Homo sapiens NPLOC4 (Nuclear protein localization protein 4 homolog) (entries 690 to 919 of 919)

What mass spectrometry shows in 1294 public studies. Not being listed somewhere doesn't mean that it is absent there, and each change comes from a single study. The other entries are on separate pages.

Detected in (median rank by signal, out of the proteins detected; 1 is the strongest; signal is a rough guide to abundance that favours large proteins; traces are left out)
  tonsil; rank 2200 of 5000 (1 study)
  MOLT-16 cells; rank 1800 of 3400 (1 study)
  HPB-ALL cells; rank 1800 of 3200 (1 study)
  BeWo b30 cells; rank 2000 of 4000 (1 study)
  prostate tumor orthograft (Homo sapiens with Mus musculus); rank 1800 of 3100 (1 study)
  adrenal medulla; rank 1600 of 2400 (1 study)
  substantia nigra; rank 2300 of 5000 (2 studies, 1600 to 2900)
  MOLM-13 cells; rank 2200 of 4800 (4 studies, 1500 to 2600)
  middle temporal gyrus; rank 1800 of 3200 (1 study)
  ReN-derived astrocytes; rank 1600 of 2300 (1 study)
  hematopoietic stem cells; rank 1900 of 3500 (1 study)
  B cells; rank 2300 of 4900 (2 studies, 1600 to 2900)
  HFF cells infected with parasites (Toxoplasma gondii with Homo sapiens); rank 2100 of 4000 (1 study)
  carotid atherosclerotic plaque; rank 2200 of 4400 (1 study)
  CD8+ T cells; rank 1800 of 2900 (1 study)
  imBMEP-A cells; rank 1900 of 3500 (1 study)
  HSC-6 cells; rank 1900 of 3200 (1 study)
  HPDE cells; rank 1600 of 2500 (1 study)
  HK-2 cells; rank 2200 of 4600 (2 studies, 2000 to 2500)
  RD cells (Homo sapiens with Enterovirus A71); rank 1700 of 2600 (1 study)
  thyroid gland; rank 2100 of 4100 (2 studies, 1800 to 2500)
  H1975 cells; rank 1800 of 3000 (1 study)
  sensorimotor cortex; rank 1900 of 3200 (1 study)
  thrombus; rank 1600 of 2300 (1 study)
  iPSC-derived podocytes; rank 1900 of 3400 (1 study)
  temporal cortex; rank 2300 of 4800 (2 studies, 1700 to 2900)
  adrenal gland; rank 2800 of 6900 (2 studies, 2300 to 3300)
  colon mucosa; rank 2100 of 3700 (4 studies, 1800 to 3300)
  infrarenal aorta; rank 1600 of 2300 (1 study)
  H1944 cells; rank 1700 of 2700 (1 study)
  peripheral blood leukocytes; rank 2200 of 4100 (1 study)
  NCI-H929 cells; rank 3100 of 8500 (1 study)
  LGG275 astrocytoma cells; rank 2500 of 5300 (1 study)
  ChiPS4 cells; rank 2100 of 3900 (1 study)
  spleen; rank 1900 of 3200 (1 study)
  VL-17A cells; rank 2700 of 6100 (1 study)
  urothelial tumor cells; rank 2100 of 3700 (1 study)
  colon; rank 2300 of 4600 (4 studies, 1300 to 2700)
  jejunal enteroids; rank 2800 of 6700 (1 study)
  femoral artery; rank 2100 of 3600 (1 study)
  PeTa cells; rank 2100 of 3700 (1 study)
  colorectal adenoma; rank 2500 of 5200 (2 studies, 2300 to 2700)
  glioblastoma primary cells; rank 1900 of 3200 (1 study)
  2-cell embryo; rank 2700 of 6100 (1 study)
  bronchoalveolar lavage fluid; rank 2000 of 3200 (2 studies, 1200 to 2800)
  myotubes; rank 1800 of 2500 (3 studies, 1400 to 2100)
  placental villi; rank 2000 of 3200 (1 study)
  jejunal mucosa; rank 2800 of 6400 (1 study)
  brainstem; rank 2200 of 4000 (1 study)
  CD3+ T cells; rank 2000 of 3100 (1 study)
  motor cortex; rank 1900 of 3000 (1 study)
  pancreatic ductal adenocarcinoma xenograft (Homo sapiens with Mus musculus); rank 1900 of 2800 (1 study)
  SCC-25 cells; rank 2000 of 3300 (1 study)
  occipital cortex; rank 2200 of 3800 (1 study)
  hepatocyte spheroids; rank 2000 of 3200 (3 studies, 1300 to 2000)
  placental villi (Homo sapiens with Zika virus); rank 2000 of 3200 (1 study)
  vertebra; rank 2700 of 5700 (1 study)
  exocrine pancreas; rank 2700 of 5800 (2 studies, 2100 to 3400)
  HCT-15 cells; rank 2800 of 5900 (2 studies, 2600 to 3000)
  glioblastoma tumor; rank 2100 of 3100 (1 study)
  CuFi-5 cells; rank 2200 of 3700 (1 study)
  epithelial cells; rank 2000 of 2900 (1 study)
  aortic smooth muscle cells; rank 2700 of 5300 (1 study)
  cardiac microtissue; rank 2200 of 3300 (1 study)
  stratum corneum; rank 2200 of 3500 (1 study)
  temporal lobe; rank 2300 of 3800 (1 study)
  Burkitt lymphoma tumor; rank 2600 of 4900 (1 study)
  cerebellum; rank 2200 of 3500 (4 studies, 1600 to 2300)
  iPSC-derived cardiomyocyte differentiation culture; rank 2500 of 4400 (1 study)
  JSQ-3 cells; rank 2200 of 3300 (1 study)
  pelvis; rank 2900 of 5400 (1 study)
  skull; rank 2800 of 5100 (1 study)
  proximal tubular epithelial cells; rank 3100 of 6400 (1 study)
  low-density neutrophils; rank 2300 of 3200 (1 study)
  pelvis bone marrow; rank 3000 of 5500 (1 study)
  bile duct; rank 2800 of 4600 (1 study)
  iPSC-derived cardioids; rank 2800 of 4600 (1 study)
  pancreatic stroma; rank 3200 of 5300 (1 study)
  rectal cancer; rank 2800 of 4000 (1 study)
  skull bone marrow; rank 2900 of 4300 (1 study)
  exocrine pancreas parenchyma; rank 3500 of 5900 (1 study)

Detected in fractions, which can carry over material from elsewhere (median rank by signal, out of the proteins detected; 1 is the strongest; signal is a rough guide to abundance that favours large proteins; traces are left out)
  SU-DHL-5 cells, chromatin; rank 130 of 3400 (1 study)
  HL-60 cells, nucleus; rank 120 of 1900 (1 study)
  C91/PL cells, virions (Homo sapiens with Human T-lymphotropic virus 1); rank 440 of 2100 (1 study)
  MDA-MB-231 cells, culture medium; rank 580 of 3000 (1 study)
  PC-3 cells, membranes; rank 740 of 4600 (1 study)
  fibroblasts, cytosol (Homo sapiens with Murine respirovirus); rank 920 of 5900 (1 study)
  fibroblasts, cytosol; rank 940 of 6100 (1 study)
  lung cancer cell lines, culture medium; rank 780 of 4100 (1 study)
  SiHa cells, cytoplasm; rank 580 of 2200 (1 study)
  MEG-01 cells, secretome; rank 610 of 2300 (1 study)
  HEK293 cells, soluble fraction; rank 830 of 4300 (1 study)
  engineered vascular tissue, ECM-enriched extract (guanidine); rank 1200 of 7800 (1 study)
  SK-BR-3 cells, membranes; rank 660 of 2500 (1 study)
  HCT116 cells, cytoplasm; rank 730 of 2700 (1 study)
  brain microvascular endothelial cells, extracellular vesicles; rank 760 of 2900 (1 study)
  MDA-MB-231 cells, membranes; rank 930 of 4300 (1 study)
  K562 cells, lysosomal insoluble fraction; rank 860 of 3600 (1 study)
  HBEC34-KT cells, culture medium; rank 1000 of 5000 (1 study)
  pancreatic cancer cell lines, nucleus; rank 790 of 2800 (1 study)
  pancreatic cancer cell lines, culture medium; rank 960 of 4100 (1 study)
  naive pluripotent stem cells, chromatin; rank 1100 of 5600 (1 study)
  BEAS-2B cells, nucleus; rank 900 of 3600 (1 study)
  Huh7 cells, cytoplasm; rank 1200 of 5700 (1 study)
  HEK293F cells, cytoplasm; rank 1200 of 5700 (1 study)
  engineered vascular tissue, soluble extract; rank 1400 of 8100 (1 study)
  HUVEC, culture medium; rank 860 of 3100 (1 study)
  pancreatic ductal adenocarcinoma cells, secretome; rank 900 of 3100 (1 study)
  HCT116 cells, membranes; rank 1000 of 3800 (1 study)
  colorectal cancer cell lines, culture medium; rank 1100 of 4100 (1 study)
  PC-3 cells, extracellular vesicles; rank 1000 of 3600 (1 study)
  K562 cells, NP-40-soluble fraction; rank 1200 of 5400 (1 study)
  BEAS-2B cells, cytoplasm; rank 1000 of 3800 (1 study)
  MDA-MB-231 cells, nucleus; rank 1200 of 4600 (1 study)
  pancreatic cancer cell lines, cell surface; rank 1100 of 3600 (1 study)
  MDA-MB-231 cells, cytosol; rank 1200 of 4200 (1 study)
  Jurkat cells, extracellular vesicles; rank 1300 of 4600 (1 study)
  cancer-associated fibroblasts, culture medium; rank 1200 of 4100 (1 study)
  HCT116 cells, nucleus; rank 1300 of 4700 (1 study)
  fibroblasts, organelles (Homo sapiens with Murine respirovirus); rank 1800 of 6700 (1 study)
  fibroblasts, nucleus; rank 1800 of 6600 (1 study)
  IMR-90 cells, soluble fraction; rank 1900 of 7100 (1 study)
  fibroblasts, nucleus (Homo sapiens with Murine respirovirus); rank 1900 of 6600 (1 study)
  fibroblasts, organelles; rank 1900 of 6700 (1 study)
  IMR-90 cells, insoluble fraction; rank 2000 of 7300 (1 study)

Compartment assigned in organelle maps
  nucleus; NCI-H1975 cells, U2OS cells, HCT116 cells
  cytosol; SGBS adipocytes, SGBS preadipocytes, iPSC-CMs

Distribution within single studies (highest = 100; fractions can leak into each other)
  MDA-MB-157 cells 100, SUM149PT cells 94, HCC38 cells 90, HCC1419 cells 87, down to CAL-51 cells 57
  hepatic stellate cells 100, liver sinusoidal endothelial cells 78, hepatocytes 35, Kupffer cells 26
  Mono-Mac-6 cells 100, SET-2 cells 98, MM6 cells 88, HEL92.1.7 cells 69, down to MV4-11 cells 35
  SK-MEL-3 cells 100, G-361 cells 96, SK-MEL-1 cells 89, SH-4 cells 77, down to RPMI-7951 cells 49
  2102Ep cells 100, embryonic stem cells 70, foreskin fibroblasts 50
  SK-BR-3 cells membranes 100, PNT2 cells membranes 72, Caco-2 cells membranes 8
  HFE cells 100, NUGC cells 59, MKN cells 48
  iPSC-derived endothelial cells 100, HUVEC 94, induced pluripotent stem cells 40
  fractions of trophectoderm stem cells: whole 100, extracellular vesicles 47, nanovesicles 32
  adipocytes 100, white adipose tissue 54, stromal vascular fraction 37
  U2OS cells 100, HCT116 cells 99, RPE1 cells 89, HEK293T cells 53
  HLE cells 100, PLC/PRF/5 cells 88, Hep3B cells 80, HLF cells 75, down to Huh7 cells 34
  NCI-H2030 cells 100, LPS141 cells 91, MCF7 cells 89, A431 cells 86, down to SK-MEL-147 cells 44
  lung cancer cell lines culture medium 100, pancreatic cancer cell lines culture medium 64, colorectal cancer cell lines culture medium 58, cancer-associated fibroblasts culture medium 53
  Panc 10.05 cells 100, SW1990 cells 100, PANC-1 cells 90, MIA PaCa-2 cells 59, down to AsPC-1 cells 45
  HLE cells 100, PLC/PRF/5 cells 88, Hep3B cells 80, HLF cells 74, down to Huh7 cells 34
  PANC-1 cells 100, PANC-1 and stellate cell co-culture 77, pancreatic stellate cells 20
  PANC-1 cells 100, PANC-1 and stellate cell co-culture 76, pancreatic stellate cells 18
  SK-OV-3 cells 100, CaOV3 cells 84, NIH:OVCAR-3 cells 71, JHOC-5 cells 65, down to KURAMOCHI cells 37
  MDA-MB-231 cells 100, BT-549 cells 57, MCF10A cells 39
  fractions of HEK293T cells: REEP5-positive ER membrane vesicles 100, whole 72, microsomes 56

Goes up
  concentrated conditioned medium of human bone marrow-derived multipotent stromal cells cultured in serum-free medium; CHIR99021 vs untreated: 1.5-fold (n=4)
  human BT474 breast cancer cells; 20 µM E2 vs untreated: 1.5-fold (n=4)
  human Calu-3 cells; SARS-CoV-2 infection (24 h) vs mock: 1.6-fold (n=3)
  human HEK293T cells; MG132 vs DMSO in complete medium: 1.7-fold (n=4)
  human HEK293T cells; MG132 vs DMSO in cysteine-free medium: 2-fold (n=4)
  human hematopoietic stem cells cultured ex vivo; day 11 vs day 7 of culture: 1.7-fold (n=4)
  human imBMEP-A immortalized bone marrow erythroid progenitor cells; day 7 vs day 0 of differentiation: 1.9-fold (n=8)
  human iPSC-derived endothelial cells vs human induced pluripotent stem cells; iPSC-derived endothelial cells (day 21) vs undifferentiated iPSCs: 2.5-fold (n=3)
  human Ff-I01 iPSCs differentiated into hepatocyte-like cells in 2D culture; day 21 of differentiation vs day 0 iPSCs: 1.6-fold (n=3)
  lysosomes isolated by Lyso-IP from human K562 CRISPRi cells (total lysosomal extract); ATP6V1E1 knockdown vs non-targeting control: 1.4-fold (n=3)
  immortalized human KM155C25 skeletal muscle satellite cells; differentiation day 4 (96 h) vs proliferating myoblasts (day -1): 1.5-fold (n=3)
  fresh-frozen tumour tissue from patients with liver or bile duct cancers; hepatocellular carcinoma vs intrahepatic cholangiocarcinoma on normal liver: 1.9-fold (n=6)
  liver tissue of hepatocellular carcinoma patients; hepatocellular carcinoma tumor vs matched adjacent non-tumor tissue: 1.5-fold (n=8)
  human LNCaP cells grown in charcoal-stripped serum medium; 10 nM R1881 vs ethanol vehicle: 1.6-fold (n=3)
  human LUHMES cells differentiated towards neurons in culture; day 15 of differentiation vs day 0, wild type: 1.6-fold (n=3)
  serum-free culture medium of human MDA-MB-231 breast cancer cells; palbociclib (7 days) vs DMSO: 1.4-fold (n=3)
  human MDA-MB-231 breast cancer cells vs human MCF-10A breast epithelial cells; MDA-MB-231 triple-negative breast cancer cells vs non-tumorigenic MCF-10A cells: 2.5-fold (n=9)
  human MDA-MB-435 cells; CPYPP (10 µM, 24 h) vs untreated: 2-fold (n=2)
  primary human myotubes differentiated in culture from skeletal muscle myoblasts in serum-free medium; day 10 vs day 1 of differentiation, with IGF1: 1.5-fold (n=4)
  sonicate fluid from arthroplasty components removed at revision surgery from people; periprosthetic joint infection vs non-infectious arthroplasty failure: 1.7-fold (n=24)

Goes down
  human A673 Ewing sarcoma cells; 3D culture vs 2D adherent culture, control shGFP cells: 1.3-fold (n=3)
  human cultured cell line; CHIP knockout vs wild type, both with DMSO: 1.8-fold (n=3)
  conditioned medium of human DiFi colorectal cancer cells; 3D bioreactor vs 2D plate culture, supermeres: 3.5-fold (n=3)
  human HCT116 colorectal cancer cells; CSC-enriched spheroids in serum-free 3D culture vs adherent parental cells in serum-containing medium: 1.5-fold (n=3)
  human HT-1080 fibrosarcoma cells; elesclomol with CuCl2 vs vehicle (DMSO): 1.4-fold (n=3)
  human HT-1080 fibrosarcoma cells; RSL3 vs vehicle (DMSO): 1.5-fold (n=3)
  human induced pluripotent stem cells 201B7 vs human dermal fibroblasts HDF1388 in culture; iPSC 201B7 vs parental dermal fibroblasts: 1.9-fold (n=3)
  infrarenal abdominal aorta tissue from human adults; aneurysm tissue without thrombus vs control aorta: 1.6-fold (n=5)
  human K029A melanoma cells; chronic BRAF-inhibitor resistant vs parental, both DMSO-treated: 1.6-fold (n=3)
  extracellular vesicles from human U266 multiple myeloma cells vs extracellular vesicles from human MM.1s multiple myeloma cells; U266 EVs vs MM.1s EVs: 2.2-fold (n=3)

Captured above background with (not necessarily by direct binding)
  anti-HA pull-downs from human A549 cells expressing HA-tagged viral proteins; HA-SARS-CoV ORF3b pull-down vs control pull-down: quantified only in SARS ORF3b (n=4)
  GFP pull-downs from human cultured epithelial cells; TXNDC15-GFP pull-down vs control IP: 3.1-fold (n=2)
  BioID proximity-labeling pull-downs from human Flp-In T-REx 293 cells; BirA-ADAR1 p110 EAA mutant vs BirA-GFP, both interferon alpha 2a treated: quantified only in p110 EAA IFN (n=3)
  streptavidin pull-downs of biotinylated nuclear proteins from human HCT116 cells; RBM42-APEX2 pull-down vs parental control without APEX2, untreated: quantified only in RBM42-APEX2 untreated (n=3)
  streptavidin pull-downs of biotinylated nuclear proteins from human HCT116 cells; RBM42-APEX2 pull-down vs parental control without APEX2, both etoposide-treated: quantified only in RBM42-APEX2 etoposide (n=3)
  streptavidin pull-downs of biotinylated proteins from human HCT116 cells expressing endogenous miniTurbo fusions; TOM20-miniTurbo BioID vs CPT1A-miniTurbo BioID control: 2.4-fold (n=2)
  BirA*-FLAG bait BioID streptavidin pull-downs from human Flp-In T-REx 293 cells; Kir2.1 Δ314-315 mutant BioID vs transmembrane control BioID: 2.8-fold (n=3)
  streptavidin pull-downs of biotinylated proteins from human HEK293 Flp-In T-REx cells carrying BirA*-FLAG-HDLBP; BirA*-FLAG-HDLBP induced (doxycycline) vs uninduced, both with biotin: quantified only in HDLBP BioID (n=2)
  affinity enrichments from human HEK293 cell extracts; ubiquitin bait vs empty beads: 5.8-fold (n=3)
  affinity enrichments from human HEK293 cell extracts; non-hydrolyzable pS65-ubiquitin bait vs empty beads: 11-fold (n=3)
  streptavidin pull-downs of biotinylated proteins from human HEK293 cells expressing BioID2 fusions; nsp1-BioID2 pull-down vs BioID2-HA control pull-down: quantified only in nsp1-BioID2 (n=2)
  anti-FLAG Virotrap particle pull-downs from human HEK293T cells; mature ISG15 bait vs eDHFR bait, both with interferon-α for 24 h: 42-fold (n=4)
  anti-FLAG Virotrap particle pull-downs from human HEK293T cells; non-conjugatable ISG15 bait vs eDHFR bait, both with interferon-α for 24 h: 26-fold (n=4)
  anti-FLAG Virotrap particle pull-downs from human HEK293T cells; ISG15 precursor bait vs eDHFR bait, both with interferon-α for 24 h: 26-fold (n=4)
  Strep-Tactin pull-downs from human HEK293T cell lysate; ubiquitin pull-down vs empty beads: 250-fold (n=3)
  Strep-Tactin pull-downs from human HEK293T whole cell extract; Strep-tagged ubiquitin pull-down vs empty beads: 4.7-fold (n=3)
  anti-GFP chromatin pull-downs from human HEK293T cells with doxycycline-induced GFP-tagged protein; ZBTB7A-GFP pull-down vs GFP alone: quantified only in ZBTB7A-GFP (n=2)
  BioID streptavidin pull-downs from human HEK293T cells; TRMT112-BirA* pull-down vs BirA* alone: 3.8-fold (n=5)
  Virotrap particle anti-FLAG pull-downs from human HEK293T cells; UBXN6 full-length pull-down vs eDHFR control: quantified only in UBXN6 full-length (n=3)
  anti-HA pull-downs from human Huh7.5 hepatoma cells; HA-tagged VCP pull-down vs empty-vector control pull-down, mock-infected: quantified only in VCP mock (n=5)
  immunoprecipitates from human LM MEL45 melanoma cells; anti-EZH2 pull-down vs IgG control: quantified only in EZH2 IP (n=3)
  BAR pull-downs from human MCF7 cells; ERα BAR vs no-primary-antibody control: 6.9-fold (n=3)
  Ni-NTA pull-downs of RNF4-TULIP2 constructs from human U2OS cells; RNF4-TULIP2 pull-down vs RNF4-TULIP2-ΔGG pull-down: quantified only in RNF4-TULIP2 (n=2)
  anti-FLAG pull-downs from human U2OS cells overexpressing N-terminally FLAG-tagged constructs; FLAG-MRG15 wild type pull-down vs empty vector, no UV: 6.6-fold (n=2)
  streptavidin pull-downs of biotinylated proteins from human U87-MG cells expressing doxycycline-induced MX2 constructs with TurboID; MX2-TurboID fusion vs TurboID released from MX2 (T2A control), no interferon: 2.4-fold (n=4)

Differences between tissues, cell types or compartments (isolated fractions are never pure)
  Homo sapiens; embryonal carcinoma cells vs foreskin fibroblasts: 2.1-fold higher (n=3)
  Homo sapiens; primary adipocytes vs stromal vascular fraction: 2.7-fold higher (n=7)
  extracellular vesicles isolated by density gradient from postmortem brain tissue of individuals with Alzheimer's disease; density fraction 7 (mitochondria-enriched EVs) vs fraction 4 (endo-lysosomal-enriched EVs): 1.8-fold lower (n=8)
  Homo sapiens CD4+ T cells; nucleus vs cytosol, resting cells: 3.5-fold lower (n=3)
  Homo sapiens CD4+ T cells; membrane/organelle fraction vs cytosol, resting cells: 2-fold lower (n=3)
  cortical brain tissue of healthy adult humans; isolated cerebral vessels vs bulk cortical tissue: 2.5-fold lower (n=4)
  Homo sapiens cultured cells; nucleus vs cytoplasm in mock-infected cells: 2.6-fold lower (n=4)
  conditioned medium of human DiFi colorectal cancer cells; supermeres vs extracellular vesicle pellet, 3D culture: 4.7-fold lower (n=3)
  Homo sapiens foreskin fibroblasts; nuclear vs cytoplasmic fraction, mock-infected: 2.6-fold lower (n=3)
  Homo sapiens; HCT116 vs HCT15 cells, both with BSA vehicle: 2.4-fold higher (n=6)
  Homo sapiens HEK293F cells; nuclear fraction vs cytoplasmic fraction: 2.2-fold lower (n=4)
  human HEK293T cells expressing cleavable epitope-tagged REEP5; microsomes vs cell lysate: 1.3-fold lower (n=3)
  human HEK293T cells expressing cleavable epitope-tagged SEC61b; microsomes vs cell lysate: 1.8-fold lower (n=3)
  Homo sapiens; hepatic stellate cells vs hepatocytes: 2.5-fold higher (n=3)
  Homo sapiens; HLE cells vs PH5CH hepatocytes: 1.7-fold higher (n=3)
  Homo sapiens; HT-29 cells vs iPSCs: 1.5-fold higher (n=3)
  Homo sapiens; Huh-7 Lunet hepatoma cells vs HEK293 cells: 1.9-fold higher (n=4)
  Homo sapiens; HUVECs vs iPSCs: 2.3-fold higher (n=3)
  Homo sapiens; KURAMOCHI vs NIHOVCAR3 cells: 1.9-fold lower (n=6)
  Homo sapiens; KURAMOCHI vs CAOV3 cells: 2.3-fold lower (n=6)
  Homo sapiens; liver sinusoidal endothelial cells vs hepatocytes: 2.1-fold higher (n=3)
  extracellular vesicles from human MDA-MB-231 breast cancer cells; MoVes vs small EVs: 1.6-fold lower (n=3)
  human neural stem cells; nucleus vs cytosol: 1.6-fold lower (n=4)
  Homo sapiens; RKO cells vs iPSCs: 1.4-fold higher (n=3)
  Homo sapiens trophectoderm stem cells; extruded nanovesicles vs whole cell lysate: 3.3-fold lower (n=5)
  Homo sapiens trophectoderm stem cells; extracellular vesicles vs whole cell lysate: 1.8-fold lower (n=6)
  Homo sapiens; whole adipose tissue vs stromal vascular fraction: 1.5-fold higher (n=7)